## Homo sapiens Menin (MEN1) [O00255] (entries 1 to 180 of 360)

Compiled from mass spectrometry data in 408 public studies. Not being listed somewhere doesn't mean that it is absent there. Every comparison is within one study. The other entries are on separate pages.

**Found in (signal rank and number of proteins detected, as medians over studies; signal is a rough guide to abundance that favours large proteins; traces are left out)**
- melanoma; #1100 of 7300 (1 study)
- iPSC-derived neural stem cells (Homo sapiens with Zika virus); #640 of 1500 (1 study)
- iPSC-derived neural stem cells (Homo sapiens with Dengue virus); #760 of 1500 (1 study)
- Flp-In T-REx 293 cells; #1900 of 8300 (1 study)
- iPSC-derived neural stem cells; #800 of 1500 (1 study)
- SF188 cells; #1200 of 2800 (1 study)
- CD4+ T cells; #2200 of 7700 (2 studies, 1700 to 2700)
- tumor pericytes; #1900 of 5600 (1 study)
- mesenchymal stem cells; #2000 of 6300 (1 study)
- pancreatic cancer cells; #2200 of 7000 (2 studies, 1800 to 2500)
- iPSC-derived dopaminergic neurons; #2500 of 8800 (1 study)
- OVCAR-8 cells; #2200 of 6600 (1 study)
- iPSC-derived cardiomyocytes; #2600 of 8600 (2 studies, 1000 to 4100)
- skin; #2000 of 5200 (1 study)
- medulloblastoma tumor; #2600 of 8300 (1 study)
- CD4+ CAR-T cells; #2100 of 5100 (1 study)
- LGG275 astrocytoma cells; #2200 of 5300 (1 study)
- decidua; #1300 of 1900 (1 study)
- NCI-H660 cells; #3000 of 9500 (1 study)
- iPSC-derived neural cells; #2800 of 8300 (1 study)
- medulloblastoma; #2700 of 7700 (2 studies, 2600 to 2900)
- T-ALL cells; #2700 of 7500 (1 study)
- proximal tubular epithelial cells; #2500 of 6400 (1 study)
- iPS cells; #2700 of 7100 (2 studies, 2500 to 2900)
- MAST109 cells; #3000 of 8700 (1 study)
- hESC-derived organoids; #2800 of 7200 (1 study)
- peripheral blood mononuclear cells; #2400 of 5500 (2 studies, 1600 to 3200)
- LP-1 cells; #3000 of 8100 (1 study)
- prostate tumor orthograft (Homo sapiens with Mus musculus); #1800 of 3100 (1 study)
- T-REx-293 cells; #3200 of 8900 (1 study)
- HMC3 cells; #3100 of 8100 (2 studies, 3000 to 3100)
- double-positive cells; #2600 of 5800 (1 study)
- neurons; #2600 of 5800 (1 study)
- D283 Med cells; #3400 of 9600 (1 study)
- glioma stem cells; #3200 of 8500 (2 studies, 2500 to 4000)
- Mast97 cells; #3300 of 8700 (1 study)
- Burkitt lymphoma tumor; #2500 of 4900 (1 study)
- SU.86.86 cells; #3200 of 7900 (1 study)
- neural stem cells; #3300 of 8400 (2 studies, 3000 to 3600)
- stem cell-derived islets; #2500 of 4700 (1 study)
- EBC-1 cells; #3000 of 7100 (1 study)
- 293T cells; #3100 of 7600 (1 study)
- cervical squamous cell carcinoma cells; #2900 of 6300 (1 study)
- brain microvascular endothelial cells; #2300 of 4000 (1 study)
- BT-20 cells; #3300 of 8100 (1 study)
- A673 cells; #2800 of 5900 (2 studies, 2600 to 3000)
- SH-SY5Y cells; #3200 of 7500 (11 studies, middle half 2800 to 4000)
- Calu-3 cells; #3200 of 7400 (1 study)
- 293T cells (Homo sapiens with Severe acute respiratory syndrome coronavirus 2); #3200 of 7600 (1 study)
- skin tumor; #3000 of 6500 (1 study)
- CD8+ CAR-T cells; #3000 of 6400 (1 study)
- lymphoma cell lines; #3600 of 9100 (1 study)
- Merkel cell carcinoma xenograft tumor (Homo sapiens with Mus musculus); #3900 of 11000 (1 study)
- peripheral blood AML blasts; #2800 of 5500 (1 study)
- HEK293 cells; #3200 of 7200 (25 studies, middle half 2700 to 3800)
- BT-474 cells; #3300 of 7700 (2 studies, 3200 to 3500)
- 1321N1 cells; #4000 of 11000 (1 study)
- OPM-2 cells; #3500 of 8100 (1 study)
- chronic lymphocytic leukemia cells; #2400 of 3800 (3 studies, 2000 to 2400)
- Caco-2 cells (Homo sapiens with Severe acute respiratory syndrome coronavirus 2); #3300 of 7400 (1 study)
- iPSC-derived neurons; #2600 of 4600 (3 studies, 2500 to 4800)
- SEM cells; #3500 of 8100 (1 study)
- NALM-6 cells; #3500 of 8100 (1 study)
- SK-MEL-147 cells; #3500 of 8000 (1 study)
- Caco-2 cells; #3200 of 6800 (3 studies, 840 to 4700)
- HT-29 cells; #3800 of 9100 (3 studies, 1200 to 3800)
- DKFZ-BT40 cells; #3000 of 5600 (1 study)
- Huh7 cells (Homo sapiens with Severe acute respiratory syndrome coronavirus 2); #3400 of 7600 (1 study)
- EA.hy926 cells; #3500 of 7900 (2 studies, 2700 to 4300)
- TIG-3 cells; #3200 of 6700 (1 study)
- C-28/I2 cells; #2400 of 3800 (1 study)
- SW480 cells; #3300 of 6900 (7 studies, 1800 to 4800)
- memory T cells; #3000 of 5500 (1 study)
- KYSE-270 cells; #3600 of 8300 (1 study)
- Calu-3 cells (Homo sapiens with Severe acute respiratory syndrome coronavirus 2); #3500 of 7400 (1 study)
- HEK293 Flp-In cells; #3700 of 8400 (1 study)
- U937 cells; #3400 of 7300 (1 study)
- U2OS cells; #3500 of 7400 (9 studies, middle half 3400 to 4300)
- VCaP cells; #3200 of 6300 (2 studies, 2700 to 3700)
- Flp-In 293 cells; #3500 of 7700 (1 study)
- NCI-H1975 cells; #3600 of 7900 (1 study)
- KMS-34 cells; #2800 of 4700 (1 study)
- HT-1080 cells; #3800 of 8500 (2 studies, 3600 to 3900)
- HEK293T cells; #3300 of 6400 (23 studies, middle half 2800 to 3700)
- UM-UC-3 cells; #2900 of 5200 (1 study)
- SCC13 cells; #2700 of 4400 (1 study)
- OVCAR-3 cells; #3800 of 8700 (2 studies, 3600 to 4000)
- MIA PaCa-2 cells; #3300 of 6500 (6 studies, 2900 to 4000)
- PSN1 cells; #3900 of 8900 (1 study)
- KCNR cells; #3800 of 8700 (1 study)
- N/TERT-1 keratinocytes; #3400 of 6900 (1 study)
- PEO1 cells; #3300 of 6300 (1 study)
- LNCaP AI cells; #3400 of 6700 (1 study)
- BLM cells; #3700 of 7700 (1 study)
- HMy2.C1R cells; #3700 of 7700 (1 study)
- neural progenitor cells; #3600 of 7300 (3 studies, 2600 to 3800)
- MDA-MB-231 cells; #3400 of 6600 (11 studies, middle half 3100 to 4200)
- DKFZ-BT66 cells; #3200 of 5700 (1 study)
- pluripotent stem cells; #3200 of 5600 (1 study)
- CD4+CCR6+ T cells; #3000 of 5000 (1 study)
- Jurkat cells; #3600 of 7100 (10 studies, middle half 2900 to 3800)
- naive T cells; #3100 of 5400 (1 study)
- Huh7 cells (Homo sapiens with SARS coronavirus); #3400 of 6500 (1 study)
- KM12SM cells; #3500 of 6700 (1 study)
- MDA-MB-231-LM2 cells; #3200 of 5600 (1 study)
- embryonic stem cells; #3900 of 8100 (4 studies, 3100 to 4600)
- OV231 cells; #3600 of 7200 (1 study)
- breast tumor; #3500 of 6700 (1 study)
- TEX cells; #3600 of 6800 (1 study)
- Huh7 cells (Homo sapiens with MERS coronavirus); #3600 of 6900 (1 study)
- fibroblasts; #3800 of 7600 (1 study)
- MCF-7 cells; #3700 of 7300 (12 studies, middle half 2800 to 4100)
- HCT-15 cells; #3200 of 5400 (1 study)
- mobilized peripheral blood CD34+ cells; #4000 of 8300 (1 study)
- HAP1 cells; #3700 of 7100 (10 studies, middle half 3200 to 4200)
- iPSC-derived cardiomyocyte differentiation culture; #2900 of 4400 (1 study)
- NT2-D1 cells; #3100 of 4800 (1 study)
- COR-L24 cells; #4100 of 8500 (1 study)
- K562 cells; #3700 of 7100 (13 studies, middle half 3600 to 3900)
- SUM159PT cells; #3500 of 6400 (3 studies, 2500 to 4500)
- iPSC-derived neuronal cells; #3900 of 7600 (1 study)
- CD34+ bone marrow cells; #2800 of 4100 (1 study)
- A2780 cells; #3900 of 7600 (2 studies, 3800 to 4000)
- MEL202 R625G-DEG cells; #4000 of 7900 (1 study)
- PNT1A cells; #3200 of 5300 (1 study)
- KM12C cells; #3700 of 6800 (1 study)
- SK-N-BE(2) cells; #3600 of 6600 (2 studies, 3400 to 3900)
- trophectoderm-like cells; #4200 of 8600 (1 study)
- H460 cells; #3600 of 6500 (1 study)
- MOLT-4 cells; #3400 of 5600 (2 studies, 3300 to 3400)
- T47D cells; #3500 of 5900 (3 studies, 3300 to 3800)
- SW1463 cells; #4200 of 8600 (1 study)
- OCI-Ly1 cells; #4000 of 7900 (1 study)
- acute myeloid leukemia cells; #3000 of 4300 (1 study)
- PANC-1 cells; #4000 of 7800 (3 studies, 3700 to 5400)
- HPAC cells; #3600 of 6100 (1 study)
- OCI-AML2 cells; #3100 of 4400 (1 study)
- T cells; #3100 of 4700 (2 studies, 2600 to 3700)
- Kasumi-1 cells; #3300 of 5200 (2 studies, 2600 to 4100)
- LM2 cells; #4000 of 7400 (1 study)
- HaCaT cells; #4200 of 8400 (3 studies, 3800 to 5200)
- DLD-1 cells; #4500 of 9300 (2 studies, 3500 to 5400)
- osteosarcoma cells; #3900 of 7100 (1 study)
- A549 cells (Homo sapiens with Influenza A virus); #4400 of 8800 (2 studies, 4200 to 4500)
- MV4-11 cells; #4000 of 7400 (3 studies, 3600 to 4200)
- DU145 cells; #3600 of 6000 (1 study)
- GP2d cells; #3700 of 6200 (1 study)
- lung adenocarcinoma cells; #4000 of 7100 (2 studies, 3400 to 4500)
- Huh7 cells; #4100 of 7500 (6 studies, 1600 to 5800)
- prostate cancer cells; #4300 of 8400 (2 studies, 3000 to 5600)
- MFM223 and MDA-MB-231 cells; #3900 of 6900 (1 study)
- SK-N-BE(2) cells (Homo sapiens with Human alphaherpesvirus 3); #3500 of 5600 (1 study)
- Panc 10.05 cells; #3500 of 5500 (1 study)
- MDA-MB-468 cells; #3900 of 6700 (3 studies, 3200 to 7000)
- blastocyst; #3600 of 5800 (1 study)
- MEG-01 cells; #4100 of 7300 (2 studies, 4000 to 4100)
- HepG2 cells; #4300 of 8000 (8 studies, middle half 3700 to 4600)
- giant cell tumor of bone cells; #4000 of 7000 (1 study)
- SaOS-2 cells; #4000 of 7000 (1 study)
- THP-1 cells; #3700 of 5900 (5 studies, 2100 to 4100)
- BE(2)-C cells; #4100 of 7400 (1 study)
- KM12L4a cells; #3600 of 5600 (1 study)
- NCI-H1568 cells; #4100 of 7200 (1 study)
- NCI-H2030 cells; #4300 of 7900 (1 study)
- A375 cells; #3800 of 6100 (7 studies, 3300 to 5000)
- induced pluripotent stem cells; #4200 of 7700 (12 studies, middle half 3700 to 4600)
- K029A cells; #3900 of 6600 (1 study)
- AML cells; #3600 of 5400 (2 studies, 3200 to 3900)
- cerebral organoids; #4200 of 7500 (3 studies, 3800 to 4800)
- ovarian clear cell carcinoma cells; #3800 of 6100 (1 study)
- OECM-1 cells; #4000 of 6700 (1 study)
- Ishikawa cells; #4000 of 6800 (1 study)
- A549 cells (Homo sapiens with Human adenovirus C serotype 5); #3700 of 5600 (1 study)
- gastric cancer cell lines; #4200 of 7500 (1 study)
- HUVEC; #4500 of 8500 (3 studies, 4400 to 5200)
- 22Rv1 cells; #3500 of 5200 (1 study)
- NB1 cells; #4500 of 8300 (2 studies)
- AML blasts; #3800 of 5800 (2 studies, 3100 to 4400)
- PC-3 cells; #4700 of 9000 (1 study)
- renal proximal tubular epithelial cells (Homo sapiens with BK polyomavirus); #4300 of 7500 (1 study)